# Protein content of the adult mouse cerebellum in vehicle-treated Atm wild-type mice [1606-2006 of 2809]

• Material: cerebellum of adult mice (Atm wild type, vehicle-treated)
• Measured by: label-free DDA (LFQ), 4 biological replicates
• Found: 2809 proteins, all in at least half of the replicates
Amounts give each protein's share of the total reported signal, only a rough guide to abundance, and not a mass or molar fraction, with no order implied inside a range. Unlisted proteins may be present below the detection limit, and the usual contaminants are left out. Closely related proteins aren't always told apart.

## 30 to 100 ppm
• 1810009N02Rik
• 4931406C07Rik
• Abce1
• Abi1
• Acadm
• Acadsb
• Acot2
• Acot9/Acot10
• Acss1
• Actbl2
• Actl6b
• Actr10
• Actr3b
• Acy1
• Acyp1
• Adap1
• Adissp
• Ado
• Agap1
• Agfg1
• Agl
• Agpat1
• Agpat3
• Agrn
• Aimp1
• Ak2
• Aldh18a1
• Aldh4a1
• Amer2
• Anks1b
• Anln
• Anp32b
• Anxa2
• Ap1g1
• Ap1m1
• Ap3m2
• Apba1
• Apex1
• Apmap
• Apoa2
• Arf4
• Atg7
• Atl1
• Atxn2l
• Bag6
• Bax
• Bckdhb
• Bclaf1
• Bles03
• Bola1
• Bola2
• Bpnt2
• Brsk2
• Cadm2
• Camk1
• Camkk2
• Capza1
• Carhsp1
• Carmil2
• Cars1
• Cbx5
• Ccdc88a
• Cdc42bpa
• Cdc42ep1
• Cdh2
• Cdv3
• Celf2
• Cep170
• Chd4
• Chp1
• Cisd2
• Clip1
• Clptm1
• Clvs1
• Clybl
• Cmas
• Cmpk2
• Cnpy2
• Copa
• Copb2
• Copz1
• Coq3
• Coro1c
• Coro7
• Cpe
• Cpne9
• Cpsf6
• Creb1/Crem
• Cryl1
• Ctnna1
• Cttnbp2
• Cul5
• Cyp2d22
• Czib
• Dag1
• Dbt
• Dclk1
• Dcun1d1
• Ddi2
• Ddx19a
• Ddx3x/D1Pas1
• Denr
• Dguok
• Dhrs4
• Dhx15
• Diras1
• Dlg3
• Dnaja3
• Dnajb4
• Dnajc11
• Edc4
• Eif1ax/Eif1a
• Eif3b
• Eif3c
• Eif3g
• Eif3h
• Eif3i
• Eif3l
• Eif4a1
• Eif4e
• Eif4g1
• Eif4g2
• Eif4g3
• Eif6
• Elmo2
• Emc2
• Emc8
• Eml1
• Enoph1
• Enpp6
• Ephb2
• Ethe1
• Exoc8
• Fam136a
• Farsb
• Fermt2
• Fgf1
• Fkbp3
• Flad1
• Flot1
• Fsd1
• Fxr2
• Fxyd6
• Gaa
• Gabra1
• Gabra6
• Gart
• Gatm
• Gcat
• Gclc
• Gclm
• Glyr1
• Gnai3
• Gnl1
• Gnpda2
• Gorasp2
• Gpsm1
• Gpx1
• Grk2
• Grm4
• Grn
• Grpel1
• Gss
• Gtf2i
• Gtpbp1
• Guk1
• HC
• Hcfc1
• Hcn2
• Hdgfl3
• Hdlbp
• Hint3
• Hip1r
• Hm13
• Hmgb2
• Hmgn5
• Hpx
• Hsd17b12
• Hspa1a/Hspa1b
• Hspb1
• Htatsf1
• Ipo5
• Ipo7
• Isca2
• Itgb1
• Jam3
• Kcnd2
• Kif5a
• Kras
• L2hgdh
• Lamb2
• Lars1
• Lcmt1
• Lgals1
• Lgi2
• Lmna
• Lrp1
• Lrrc57
• Lsm2
• Luc7l2
• Luc7l3
• Lyn
• Lynx1
• Lyrm4
• Lzic
• Lztfl1
• Madd
• Magohb/Magoh
• Map7d2
• Mapk10
• Mapk8ip3
• Mat2b
• Mccc2
• Mesd
• Mff
• Mfn2
• Micu1
• Mpst
• Msi2
• Msra
• Mtarc2
• Mtfr1l
• Mtnd1
• Mtss1
• Mtss2
• Mtx3
• Myh9
• Myo18a
• Nbea
• Ncam2
• Ncan
• Ndel1/Nde1
• Ndufb3
• Ndufb5
• Nedd4
• Nfs1
• Nhp2
• Nif3l1
• Nit1
• Nlgn3
• Nmral1
• Nqo1
• Nqo2
• Nrxn1
• Nt5dc3
• Nucb1
• Nup62
• Ociad1
• Omg
• Oplah
• Osbp
• Ostc
• Oxsm
• Padi2
• Pafah1b3
• Pak2
• Pcdh1
• Pcif1
• Pck2
• Pcyox1
• Pdcd10
• Pde4b
• Pdk3
• Penk
• Pex5l
• Pfdn5
• Pitpnm1
• Pkp4
• Plaa
• Plekhd1
• Plin3
• Plpbp
• Plxnb1
• Plxnb2
• Pmm2
• Ppfia3
• Ppil1
• Ppm1g
• Ppp1r11
• Ppp2r5b
• Prepl
• Prkar1a
• Prkar2b
• Prkca
• Prkg1
• Prodh
• Prps1/Prps2
• Prpsap2
• Psmb3
• Psmd14
• Psmd7
• Psme1
• Ptgds
• Ptges2
• Ptpn23
• Ptpra
• Ptprd
• Pycr3
• Rab11fip5
• Rab21
• Rab39b
• Rabep1
• Rabggta
• Rad23a
• Raly
• Rangap1
• Rars1
• Rasa3
• Rbfox3
• Rbm12
• Rbm25
• Rcc2
• Rdx
• Relch
• Rftn2
• Rgs8
• Rhog
• Rhot1
• Rhot2
• Rimoc1
• RO60
• Rpl13a
• Rpl18a
• Rpl31
• Rpl36a
• Rpl38
• Rpl7a
• Rpl8
• Rps5
• Rps6ka5
• Rragc
• Sars2
• Sart3
• Scamp3
• Scg2
• Scg5
• Sec24c
• Sez6l2
• Sf3a1
• Sf3b1
• Sgpl1
• Sgtb
• Shf
• Shisa6
• Shmt2
• Sik3
• Sirt5
• Slc25a1
• Slc44a2
• Slc6a17
• Smc1a
• Sms
• Snap47
• Snrnp70
• Snrpb2
• Snta1
• Snx4
• Snx6
• Spag9
• Sqor
• Srgap3
• Srsf6
• Stoml2
• Stx7
• Tars1
• Tbc1d24
• Tecpr1
• Thumpd1
• Tial1
• Tiprl
• Tjp1
• Tjp2
• Tmed10
• Tmed4
• Tmem266
• Tmx4
• Tnpo1
• Tomm34
• Top1
• Trappc3
• Trnt1
• Ttc7b
• U2af1
• Ubap2l
• Ube2k
• Ube2o
• Ubr4
• Ubxn1
• Ubxn6
• Uggt1
• Unc13a
• Upf1
• Usp24
• Usp7
• Vcan
• Vps45
• Wasf1
• Wdr47
• Wnk1
• Ybx1
• Zranb2